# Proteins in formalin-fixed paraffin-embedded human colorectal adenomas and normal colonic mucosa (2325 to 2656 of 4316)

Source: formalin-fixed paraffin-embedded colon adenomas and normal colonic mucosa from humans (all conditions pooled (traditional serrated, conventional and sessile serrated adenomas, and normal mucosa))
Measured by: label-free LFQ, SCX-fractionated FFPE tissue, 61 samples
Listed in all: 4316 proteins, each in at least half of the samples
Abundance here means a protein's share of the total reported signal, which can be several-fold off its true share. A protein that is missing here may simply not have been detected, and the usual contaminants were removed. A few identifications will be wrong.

| Gene | Share (ppm) | Detected in |
| --- | --- | --- |
| DKFZp686N08224 | 23 | 61/61 |
| GCNT3 | 23 | 60/61 |
| OTULINL | 22 | 58/61 |
| LACTB2 | 22 | 61/61 |
| SARG | 22 | 57/61 |
| FUT3/FUT5 | 22 | 57/61 |
| STAG2 | 22 | 61/61 |
| LSM4 | 22 | 55/61 |
| MRPL58 | 22 | 55/61 |
| SAP18 | 22 | 58/61 |
| RABAC1 | 22 | 51/61 |
| RMDN2 | 22 | 35/61 |
| MAP1S | 22 | 61/61 |
| PPP6C | 22 | 60/61 |
| PUS1 | 22 | 61/61 |
| PTP4A2 | 22 | 55/61 |
| AIMP2 | 22 | 60/61 |
| DDX18 | 22 | 60/61 |
| CBX5 | 22 | 52/61 |
| PPP1R13L | 22 | 55/61 |
| PLBD1 | 22 | 57/61 |
| EBNA1BP2 | 22 | 55/61 |
| TBCD | 22 | 61/61 |
| NELFB | 22 | 61/61 |
| LRRC1 | 22 | 61/61 |
| HSPA12A | 22 | 54/61 |
| KGD4 | 22 | 61/61 |
| SWAP70 | 22 | 61/61 |
| SLC16A3 | 22 | 58/61 |
| RABL3 | 22 | 45/61 |
| RAB35 | 22 | 58/61 |
| TRNT1 | 22 | 60/61 |
| SYMPK | 22 | 61/61 |
| GAR1 | 22 | 54/61 |
| NHSL3 | 22 | 61/61 |
| ADPRS | 22 | 61/61 |
| COX7A2L | 22 | 52/61 |
| LCN2 | 22 | 59/61 |
| DHRS1 | 22 | 61/61 |
| CNOT3 | 22 | 60/61 |
| RNF123 | 22 | 45/61 |
| MSH2 | 22 | 61/61 |
| MTOR | 22 | 61/61 |
| QPRT | 22 | 60/61 |
| TIPRL | 22 | 60/61 |
| NDUFC2/NDUFC2-KCTD14 | 22 | 48/61 |
| TFF3 | 22 | 52/61 |
| ACACA | 22 | 61/61 |
| ZC3H15 | 21 | 61/61 |
| EPS8L1 | 21 | 57/61 |
| GSTZ1 | 21 | 59/61 |
| PIP4K2A | 21 | 61/61 |
| SLC26A3 | 21 | 54/61 |
| UFD1 | 21 | 61/61 |
| HAGH | 21 | 60/61 |
| TRAPPC3 | 21 | 56/61 |
| GNPNAT1 | 21 | 59/61 |
| USP15 | 21 | 61/61 |
| VIP | 21 | 52/61 |
| DNAJC10 | 21 | 61/61 |
| THUMPD1 | 21 | 61/61 |
| TAX1BP3 | 21 | 51/61 |
| MRPS15 | 21 | 48/61 |
| NADK2 | 21 | 61/61 |
| TOMM22 | 21 | 61/61 |
| SNAP29 | 21 | 56/61 |
| NAE1 | 21 | 61/61 |
| BCAT2 | 21 | 59/61 |
| BID | 21 | 61/61 |
| TRIM2 | 21 | 61/61 |
| MAP2K1 | 21 | 61/61 |
| PTBP3 | 21 | 60/61 |
| MRPL24 | 21 | 61/61 |
| RPA3 | 21 | 57/61 |
| MTM1 | 21 | 59/61 |
| PEX14 | 21 | 54/61 |
| DOCK6 | 21 | 61/61 |
| HMGB3 | 21 | 55/61 |
| SLC39A7 | 21 | 60/61 |
| GOLPH3L | 21 | 57/61 |
| PEA15 | 21 | 54/61 |
| EVPL | 21 | 57/61 |
| PRPF4 | 21 | 61/61 |
| PRRC1 | 21 | 60/61 |
| LAMA3 | 21 | 59/61 |
| NDUFA7 | 21 | 56/61 |
| DECR2 | 21 | 61/61 |
| EPN1 | 21 | 61/61 |
| RAB4A | 21 | 58/61 |
| SERPIND1 | 21 | 59/61 |
| AGK | 21 | 61/61 |
| CD163L1 | 21 | 57/61 |
| CANT1 | 20 | 60/61 |
| RRP12 | 20 | 60/61 |
| UBQLN2 | 20 | 47/61 |
| PBRM1 | 20 | 54/61 |
| RAB11FIP1 | 20 | 61/61 |
| DHODH | 20 | 60/61 |
| RPL37A | 20 | 57/61 |
| MRPS2 | 20 | 55/61 |
| CPSF1 | 20 | 61/61 |
| FHL2 | 20 | 54/61 |
| PARN | 20 | 50/61 |
| UBE3A | 20 | 61/61 |
| COL12A1 | 20 | 60/61 |
| CLIP1 | 20 | 61/61 |
| VPS52 | 20 | 61/61 |
| SYNJ2BP | 20 | 57/61 |
| PDE12 | 20 | 56/61 |
| WASL | 20 | 61/61 |
| POLR1C | 20 | 61/61 |
| UACA | 20 | 61/61 |
| USP10 | 20 | 61/61 |
| UBE2V2 | 20 | 54/61 |
| SYK | 20 | 61/61 |
| TAOK3 | 20 | 61/61 |
| TATDN1 | 20 | 54/61 |
| SPATS2L | 20 | 60/61 |
| TSFM | 20 | 53/61 |
| VPS36 | 20 | 60/61 |
| NDUFB6 | 20 | 60/61 |
| AP2S1 | 20 | 60/61 |
| GM2A | 20 | 53/61 |
| TRMT112 | 20 | 41/61 |
| IMPA2 | 20 | 58/61 |
| VPS16 | 20 | 60/61 |
| ACBD5 | 20 | 61/61 |
| VCAN | 20 | 60/61 |
| WDR18 | 20 | 60/61 |
| MAN2C1 | 20 | 38/61 |
| CYGB | 20 | 58/61 |
| DENND4C | 20 | 58/61 |
| RHOT2 | 20 | 61/61 |
| TIMM8A | 20 | 48/61 |
| LZIC | 20 | 61/61 |
| DAG1 | 20 | 61/61 |
| NBAS | 20 | 61/61 |
| DHRS7B | 20 | 61/61 |
| MRPS35 | 20 | 59/61 |
| TP53I11 | 20 | 58/61 |
| EXOC1 | 20 | 61/61 |
| TPPP3 | 20 | 58/61 |
| PEX11B | 20 | 59/61 |
| HECTD1 | 20 | 59/61 |
| NDUFS7 | 20 | 57/61 |
| MLYCD | 20 | 59/61 |
| PPP1CB | 19 | 49/61 |
| DTX3L | 19 | 59/61 |
| SRSF11 | 19 | 60/61 |
| ATP6V0A1 | 19 | 61/61 |
| MRI1 | 19 | 60/61 |
| NHLRC2 | 19 | 61/61 |
| SCGN | 19 | 56/61 |
| GNL1 | 19 | 61/61 |
| RHEB | 19 | 59/61 |
| PGP | 19 | 58/61 |
| MRPS9 | 19 | 61/61 |
| DAB2 | 19 | 61/61 |
| HMGN5 | 19 | 57/61 |
| ANKS4B | 19 | 60/61 |
| VPS4A | 19 | 59/61 |
| OPTN | 19 | 61/61 |
| ACSL1 | 19 | 61/61 |
| PRR15 | 19 | 53/61 |
| AMPD2 | 19 | 61/61 |
| UBTF | 19 | 57/61 |
| KDM3B | 19 | 61/61 |
| ABCF2 | 19 | 61/61 |
| NELFA | 19 | 61/61 |
| HOOK1 | 19 | 61/61 |
| VAC14 | 19 | 61/61 |
| DKFZp686K101 | 19 | 60/61 |
| GCDH | 19 | 58/61 |
| GOLM2 | 19 | 57/61 |
| MMS19 | 19 | 61/61 |
| RAB8B | 19 | 61/61 |
| DCTN3 | 19 | 51/61 |
| BRK1 | 19 | 58/61 |
| CORO2A | 19 | 57/61 |
| ALG2 | 19 | 60/61 |
| OXA1L | 19 | 60/61 |
| IPO4 | 19 | 61/61 |
| AGRN | 19 | 60/61 |
| NFS1 | 19 | 61/61 |
| COG6 | 19 | 60/61 |
| RAB27B | 19 | 56/61 |
| HMBS | 19 | 61/61 |
| FBLL1 | 19 | 36/61 |
| EIF2B1 | 19 | 61/61 |
| NAGLU | 19 | 56/61 |
| AGPAT5 | 19 | 60/61 |
| HERC4 | 19 | 61/61 |
| UBE3C | 19 | 61/61 |
| PPP2R5A | 19 | 58/61 |
| CCDC22 | 19 | 61/61 |
| PDCL3 | 19 | 57/61 |
| PPP1R2 | 18 | 56/61 |
| SIN3A | 18 | 61/61 |
| SP100 | 18 | 58/61 |
| COPS7A | 18 | 61/61 |
| LRPAP1 | 18 | 60/61 |
| BAIAP2L1 | 18 | 61/61 |
| CYP27A1 | 18 | 55/61 |
| AGT | 18 | 61/61 |
| CTDP1 | 18 | 58/61 |
| ENDOD1 | 18 | 61/61 |
| VPS25 | 18 | 60/61 |
| ENTPD1 | 18 | 57/61 |
| TRIP12 | 18 | 61/61 |
| SEC24B | 18 | 61/61 |
| AGO2 | 18 | 61/61 |
| DST | 18 | 55/61 |
| NAXD | 18 | 60/61 |
| AGFG1 | 18 | 59/61 |
| DHX30 | 18 | 61/61 |
| POLR2E | 18 | 60/61 |
| MMAB | 18 | 61/61 |
| MTHFD1L | 18 | 57/61 |
| TOM1L2 | 18 | 61/61 |
| THEM6 | 18 | 55/61 |
| KYAT3 | 18 | 55/61 |
| HKDC1 | 18 | 52/61 |
| FKBP15 | 18 | 61/61 |
| SATB2 | 18 | 57/61 |
| NDUFAF2 | 18 | 60/61 |
| SDC4 | 18 | 58/61 |
| SEPHS1 | 18 | 61/61 |
| PFDN1 | 18 | 59/61 |
| PRP4K | 18 | 61/61 |
| PRRC2A | 18 | 61/61 |
| ENOPH1 | 18 | 61/61 |
| TBL1XR1 | 18 | 61/61 |
| STRN | 18 | 61/61 |
| MRPL2 | 18 | 53/61 |
| DMD | 18 | 60/61 |
| ADGRE5 | 18 | 61/61 |
| COG2 | 18 | 60/61 |
| OCLN | 18 | 60/61 |
| NDUFB11 | 18 | 40/61 |
| DPY30 | 18 | 58/61 |
| PTPRF | 18 | 61/61 |
| CUL1 | 18 | 61/61 |
| FN3K | 18 | 60/61 |
| DBN1 | 18 | 55/61 |
| CARS2 | 18 | 61/61 |
| NEK9 | 18 | 61/61 |
| PELP1 | 18 | 61/61 |
| PKN2 | 18 | 61/61 |
| CCDC93 | 18 | 61/61 |
| SPINT1 | 18 | 57/61 |
| PAIP1 | 18 | 49/61 |
| NUP54 | 18 | 61/61 |
| DGKA | 18 | 61/61 |
| TMT1B | 18 | 58/61 |
| MYH10 | 18 | 60/61 |
| VPS37B | 18 | 61/61 |
| ASPN | 18 | 55/61 |
| NDUFAB1 | 18 | 56/61 |
| NDUFB9 | 18 | 57/61 |
| SRM | 18 | 60/61 |
| UCHL1 | 18 | 44/61 |
| ATAD1 | 18 | 60/61 |
| MAPK14 | 18 | 61/61 |
| PPP1R12C | 18 | 61/61 |
| NRBP1 | 18 | 59/61 |
| HSPBP1 | 18 | 60/61 |
| GTF3C1 | 18 | 58/61 |
| GADD45GIP1 | 18 | 57/61 |
| THBS1 | 18 | 60/61 |
| MAP2K6 | 17 | 54/61 |
| DENR | 17 | 52/61 |
| PREB | 17 | 61/61 |
| ACP2 | 17 | 52/61 |
| ZC3H14 | 17 | 59/61 |
| GUK1 | 17 | 54/61 |
| C1S | 17 | 48/61 |
| DRAP1 | 17 | 59/61 |
| AMT | 17 | 53/61 |
| NUP85 | 17 | 60/61 |
| PTGR3 | 17 | 54/61 |
| GGT5 | 17 | 58/61 |
| TBC1D17 | 17 | 60/61 |
| TGFB1I1 | 17 | 58/61 |
| WDR77 | 17 | 57/61 |
| NXF1 | 17 | 60/61 |
| AUP1 | 17 | 49/61 |
| NDUFB8 | 17 | 54/61 |
| GNAQ | 17 | 61/61 |
| GBP2 | 17 | 58/61 |
| IGKV3-20 | 17 | 58/61 |
| EXOC3 | 17 | 60/61 |
| BIRC6 | 17 | 61/61 |
| MOV10 | 17 | 57/61 |
| EPHA2 | 17 | 55/61 |
| TMCC3 | 17 | 54/61 |
| NUDT4/NUDT4B | 17 | 55/61 |
| RDH14 | 17 | 61/61 |
| COPS3 | 17 | 55/61 |
| NUP153 | 17 | 60/61 |
| IFI35 | 17 | 57/61 |
| PDK3 | 17 | 60/61 |
| EEFSEC | 17 | 61/61 |
| FYCO1 | 17 | 61/61 |
| MFSD10 | 17 | 54/61 |
| GAPVD1 | 17 | 60/61 |
| GPX4 | 17 | 61/61 |
| ATP6V1D | 17 | 58/61 |
| ST3GAL4 | 17 | 52/61 |
| SCRN2 | 17 | 60/61 |
| WDR44 | 17 | 61/61 |
| ARMCX3 | 17 | 59/61 |
| TARS2 | 17 | 61/61 |
| RPA2 | 17 | 51/61 |
| SPON1 | 17 | 52/61 |
| ISOC2 | 17 | 59/61 |
| NPLOC4 | 17 | 61/61 |
| COPS8 | 17 | 61/61 |
| PPP1R9B | 17 | 60/61 |
| IFITM1 | 17 | 50/61 |
| NPTN | 17 | 55/61 |
| COL4A1 | 17 | 56/61 |
| MGMT | 17 | 50/61 |
| YLPM1 | 17 | 61/61 |
| RNF20 | 17 | 54/61 |
| RAB32 | 17 | 55/61 |
| EPHB2 | 17 | 60/61 |
| TEP1 | 16 | 61/61 |
| STX18 | 16 | 59/61 |
| AP1G2 | 16 | 57/61 |
| LARP7 | 16 | 61/61 |
| ARSA | 16 | 61/61 |
| FARP2 | 16 | 60/61 |